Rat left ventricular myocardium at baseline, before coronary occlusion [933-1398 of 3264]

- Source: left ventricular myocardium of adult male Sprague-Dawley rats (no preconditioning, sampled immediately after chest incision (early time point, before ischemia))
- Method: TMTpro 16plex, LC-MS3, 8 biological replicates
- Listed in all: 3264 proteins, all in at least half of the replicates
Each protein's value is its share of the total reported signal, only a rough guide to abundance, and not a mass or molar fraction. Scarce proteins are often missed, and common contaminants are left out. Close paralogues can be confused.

Rank	Symbol	Abundance (%)
933	Dctn3	0.025
934	Gsta4	0.025
935	Mrpl41	0.025
936	Cxnk1	0.025
937	Pgm2	0.025
938	Uqcc1	0.025
939	Pcyt2	0.025
940	Ndufa5	0.025
941	Cd48	0.025
942	Rps16	0.025
943	Ap2a2	0.025
944	Syne1	0.025
945	Fahd2a	0.025
946	LOC100912571	0.025
947	LOC680996	0.025
948	Psmb3	0.025
949	Clip1	0.025
950	Sgcb	0.025
951	Pkn3	0.025
952	Aimp1	0.025
953	Lcp1	0.025
954	Scp2	0.025
955	Pls3	0.024
956	Lmod2	0.024
957	Psmb4	0.024
958	Tuba4a	0.024
959	Psma4	0.024
960	Eif2a	0.024
961	Gmpr	0.024
962	Itih1	0.024
963	Ssb	0.024
964	Pdcd5	0.024
965	Fkbp8	0.024
966	Sf3b3	0.024
967	Pitpna	0.024
968	A0A8I6AE36	0.024
969	Mpi	0.024
970	Anp32a	0.024
971	Nfs1	0.024
972	Api5	0.024
973	Rac1	0.024
974	Coa3	0.024
975	Cmpk1	0.024
976	Rpl35al1	0.024
977	Cds2	0.024
978	Stoml2	0.024
979	Rpl30	0.024
980	Cald1	0.024
981	H1f2	0.024
982	A0A8I6AD02	0.024
983	Hspb7	0.023
984	Mapkapk2	0.023
985	Ptpa	0.023
986	Lrrc59	0.023
987	Nans	0.023
988	Ecpas	0.023
989	Rab10	0.023
990	Fitm2	0.023
991	Fubp1	0.023
992	Ppp1r12a	0.023
993	Nomo1	0.023
994	Arf5	0.023
995	Pxn	0.023
996	Gstt2	0.023
997	Dglucy	0.023
998	Dnajc11	0.023
999	Arpc4	0.023
1000	Snta1	0.023
1001	Shmt2	0.023
1002	Parp1	0.023
1003	Lap3	0.023
1004	Tpr	0.023
1005	Anxa3	0.023
1006	Raly	0.023
1007	Fam49b	0.023
1008	Oxsr1	0.023
1009	Sync	0.023
1010	Pgp	0.023
1011	Hnrnpa2b1	0.023
1012	Inhca	0.022
1013	Cttn	0.022
1014	Asph	0.022
1015	Snrnp70	0.022
1016	Prep	0.022
1017	Vapa	0.022
1018	Arf4	0.022
1019	Fxr1	0.022
1020	Septin2	0.022
1021	Ndufv3	0.022
1022	Palmd	0.022
1023	Itih2	0.022
1024	Prpf8	0.022
1025	Serping1	0.022
1026	Armc1	0.022
1027	Psmd14	0.022
1028	ATP6	0.022
1029	Skp1	0.022
1030	G3bp1	0.022
1031	Lrrfip2	0.022
1032	Smpx	0.022
1033	Pdlim4	0.022
1034	Atad3a	0.022
1035	Serpina6	0.022
1036	Acp6	0.022
1037	Sub1	0.022
1038	Rpl32	0.022
1039	Gimap4	0.022
1040	Ppp2r2a	0.022
1041	LOC100362432	0.022
1042	Mri1	0.021
1043	Igh-1a	0.021
1044	Synm	0.021
1045	Hp1bp3	0.021
1046	Ranbp1	0.021
1047	Nudt8	0.021
1048	Capzb	0.021
1049	Naprt	0.021
1050	Acyp2	0.021
1051	F13a1	0.021
1052	Mfn1	0.021
1053	Tmed4	0.021
1054	Psmb1	0.021
1055	Pam16	0.021
1056	Lars	0.021
1057	Nid2	0.021
1058	Abhd11	0.021
1059	Rps6ka3	0.021
1060	Copg2	0.021
1061	Armc10	0.021
1062	Nudt13	0.021
1063	Mrpl13	0.021
1064	Ppm1f	0.021
1065	Scpep1	0.021
1066	Slk	0.021
1067	Dusp3	0.021
1068	Plbd1	0.021
1069	Hagh	0.021
1070	Kpnb1	0.021
1071	Hbs1l	0.021
1072	Aspn	0.021
1073	Ppp1r7	0.021
1074	Me1	0.021
1075	Qars1	0.021
1076	Sars2	0.021
1077	Eif3k	0.021
1078	Coro1c	0.021
1079	Postn	0.021
1080	LOC679739	0.021
1081	Ago2	0.021
1082	Itga7	0.021
1083	Naa50	0.021
1084	Syncrip	0.021
1085	Hist1h1d	0.021
1086	Eif4a2	0.021
1087	Ptcd3	0.021
1088	Cox15	0.02
1089	Ppm1a	0.02
1090	Enpep	0.02
1091	Grsf1	0.02
1092	Ciapin1	0.02
1093	Atp6v1h	0.02
1094	Ap1b1	0.02
1095	Mapk3	0.02
1096	Hint1	0.02
1097	Rbm39	0.02
1098	Yars	0.02
1099	Pin1	0.02
1100	Cryl1	0.02
1101	Lrrc47	0.02
1102	Phldb1	0.02
1103	Usp14	0.02
1104	Akap12	0.02
1105	Crkl	0.02
1106	Coro6	0.02
1107	Taco1	0.02
1108	Erp44	0.02
1109	Abhd16a	0.02
1110	Coro1b	0.02
1111	Serpina4	0.02
1112	Timm8b	0.02
1113	Akap1	0.02
1114	Ndufaf6	0.02
1115	Hccs	0.02
1116	Paics	0.02
1117	Gstm3l	0.02
1118	Serpina3m	0.02
1119	Mrpl37	0.02
1120	Gpt	0.02
1121	Cyb5r1	0.02
1122	Col4a1	0.02
1123	Cpa3	0.02
1124	Mtif2	0.02
1125	Pfdn1	0.02
1126	Stub1	0.02
1127	Mpc2	0.02
1128	Rpl35	0.02
1129	Psma2	0.019
1130	Hyi	0.019
1131	Matr3	0.019
1132	Col1a1	0.019
1133	Numa1	0.019
1134	Mapk1	0.019
1135	Dhrs2	0.019
1136	F2	0.019
1137	Hdhd2	0.019
1138	Xpo1	0.019
1139	Rpl3	0.019
1140	Rplp2	0.019
1141	Rpl27	0.019
1142	Anxa4	0.019
1143	Vapb	0.019
1144	Hspb2	0.019
1145	Nono	0.019
1146	Cryz	0.019
1147	Drg1	0.019
1148	Psma5	0.019
1149	Septin9	0.019
1150	Ap2m1	0.019
1151	Mrpl53	0.019
1152	Tardbp	0.019
1153	Bcl2l13	0.019
1154	Cmc1	0.019
1155	Eloc	0.019
1156	Rpl11	0.019
1157	Psmd7	0.019
1158	Nebl	0.019
1159	LOC688516	0.019
1160	Ogt	0.019
1161	Bag2	0.019
1162	Myoz3	0.019
1163	Grb2	0.019
1164	Hnrnpab	0.019
1165	C1qbp	0.019
1166	Cops3	0.019
1167	Akr7a2	0.019
1168	Tbrg4	0.019
1169	Ddx6	0.019
1170	Mrpl46	0.019
1171	Mtx1	0.019
1172	Agt	0.019
1173	Cab39	0.019
1174	Mrpl47	0.019
1175	Cpne3	0.018
1176	Ppp3ca	0.018
1177	Msra	0.018
1178	Gpc1	0.018
1179	Mrpl58	0.018
1180	Serhl2	0.018
1181	Tmlhe	0.018
1182	Safb	0.018
1183	Nqo2	0.018
1184	Cyb5b	0.018
1185	Mrps31	0.018
1186	Ogdhl	0.018
1187	Ap3d1	0.018
1188	Gss	0.018
1189	Golga4	0.018
1190	Ttc19	0.018
1191	Ssr1	0.018
1192	Mrpl3	0.018
1193	Rps13	0.018
1194	Itga1	0.018
1195	Dguok	0.018
1196	Hip1r	0.018
1197	Dnaja2	0.018
1198	Pdlim3	0.018
1199	Mrpl9	0.018
1200	Popdc1	0.018
1201	Gphn	0.018
1202	Ndufaf3	0.018
1203	Apobec2	0.018
1204	Qrsl1	0.018
1205	Nhlrc2	0.018
1206	Fbn1	0.018
1207	Oplah	0.018
1208	Surf4	0.018
1209	Cd47	0.018
1210	Mipep	0.018
1211	Acot7	0.018
1212	Rpl34	0.018
1213	Cdh5	0.018
1214	Capg	0.017
1215	Col3a1	0.017
1216	Mylk	0.017
1217	Bag3	0.017
1218	Pak2	0.017
1219	Trim25	0.017
1220	Sacm1l	0.017
1221	Tomm34	0.017
1222	Marcksl1	0.017
1223	Hba-a3	0.017
1224	Lamp1	0.017
1225	Coq10a	0.017
1226	Inppl1	0.017
1227	Csnk2a1	0.017
1228	LOC120096281	0.017
1229	Huwe1	0.017
1230	Obsl1	0.017
1231	Eif3i	0.017
1232	Purb	0.017
1233	Pfdn6	0.017
1234	H1-4	0.017
1235	Acox1	0.017
1236	Pip4k2b	0.017
1237	Tomm22	0.017
1238	Sar1a	0.017
1239	Eif3e	0.017
1240	Apmap	0.017
1241	Actr2	0.017
1242	Mtch2	0.017
1243	Stat5a	0.017
1244	Nucb1	0.017
1245	Slc9a3r2	0.017
1246	Lpcat3	0.017
1247	Caprin1	0.017
1248	Ilf3	0.017
1249	Luc7l2	0.017
1250	Cacna1c	0.017
1251	Usp47	0.017
1252	LOC108348078	0.017
1253	Gnpda1	0.017
1254	Ctnnd1	0.017
1255	Hmox2	0.017
1256	Asrgl1	0.017
1257	Eci1	0.017
1258	Vps13c	0.017
1259	Hba-a2	0.017
1260	Tkfc	0.017
1261	Gnas	0.017
1262	ENSRNOG00000068816	0.017
1263	Uba6	0.017
1264	Stt3a	0.016
1265	Lactb2	0.016
1266	Gmps	0.016
1267	Srsf1	0.016
1268	Atpsckmt	0.016
1269	Cotl1	0.016
1270	Stx12	0.016
1271	Ruvbl1	0.016
1272	Prkcsh	0.016
1273	Scfd1	0.016
1274	Gls	0.016
1275	Klhl31	0.016
1276	Fdxr	0.016
1277	Vps13a	0.016
1278	Tpd52l2	0.016
1279	Itgb1bp2	0.016
1280	Chchd6	0.016
1281	Atxn10	0.016
1282	Mrps15	0.016
1283	Txndc12	0.016
1284	Cisd3	0.016
1285	Nudt19	0.016
1286	Anxa7	0.016
1287	Eif3h	0.016
1288	Pir	0.016
1289	Mrpl48	0.016
1290	Cpq	0.016
1291	Nexn	0.016
1292	Thnsl1	0.016
1293	Dnajb6	0.016
1294	Epm2aip1	0.016
1295	Fam210b	0.016
1296	Tst	0.016
1297	Kpna2	0.016
1298	Camk2g	0.016
1299	Foxred1	0.016
1300	Upf1	0.016
1301	Arfip1	0.016
1302	Mrpl15	0.016
1303	Prpf19	0.016
1304	Fblim1	0.016
1305	Ccar2	0.016
1306	Abcf1	0.016
1307	Eif2s1	0.016
1308	Pm20d2	0.016
1309	Eif3g	0.016
1310	Gnai2	0.016
1311	Fbln5	0.016
1312	Trnt1	0.016
1313	Rpl18	0.016
1314	Nek9	0.016
1315	Khdrbs1	0.016
1316	Capn1	0.016
1317	Pnpo	0.016
1318	Ggt5	0.016
1319	Sumo3	0.016
1320	Acly	0.016
1321	Hnrnpf	0.016
1322	Thop1	0.016
1323	Acp1	0.016
1324	Atp6v1f	0.016
1325	Mrps33	0.016
1326	AC132020.1	0.016
1327	Gpx3	0.016
1328	Dut	0.015
1329	Copg1	0.015
1330	LOC103694869	0.015
1331	Calu	0.015
1332	Dnaja3	0.015
1333	Npdc1	0.015
1334	Rap1gap2	0.015
1335	LOC108348118	0.015
1336	Rnf123	0.015
1337	Pcbp2	0.015
1338	Sbds	0.015
1339	Anp32b	0.015
1340	Cpamd8	0.015
1341	Atp5if1	0.015
1342	Gatb	0.015
1343	Mgll	0.015
1344	Eif3j	0.015
1345	Flii	0.015
1346	Lpp	0.015
1347	Tjp2	0.015
1348	Rbbp7	0.015
1349	Gstm5	0.015
1350	Sec13	0.015
1351	Agpat3	0.015
1352	Tsfm	0.015
1353	Akt2	0.015
1354	Sdr39u1	0.015
1355	Cul2	0.015
1356	Ubap2l	0.015
1357	Myo18b	0.015
1358	Tacc2	0.015
1359	Dctn4	0.015
1360	Gbp1	0.015
1361	Snrpb	0.015
1362	Mpc1	0.015
1363	LOC100361060	0.015
1364	Dlg1	0.015
1365	Ykt6	0.015
1366	Srrt	0.015
1367	Ergic1	0.015
1368	Ncam1	0.015
1369	Itga6	0.015
1370	Mrps9	0.015
1371	Ddx5	0.015
1372	Mrpl39	0.015
1373	PrP	0.015
1374	Twf2	0.015
1375	Zbtb8os	0.015
1376	Tom1l2	0.015
1377	Ap1g1	0.015
1378	Naxd	0.015
1379	Tatdn1	0.015
1380	Snrpg	0.015
1381	Spart	0.015
1382	Scamp3	0.015
1383	Sh3kbp1	0.015
1384	Esyt1	0.015
1385	Ganab	0.015
1386	Rab11fip5	0.015
1387	Nckap1	0.015
1388	Cd34	0.015
1389	Parva	0.015
1390	Eif4g2	0.015
1391	Prepl	0.015
1392	Mical1	0.015
1393	Nrdc	0.015
1394	Clint1	0.015
1395	Timm8a	0.015
1396	Eppk1	0.014
1397	Mrrf	0.014
1398	Lman2	0.014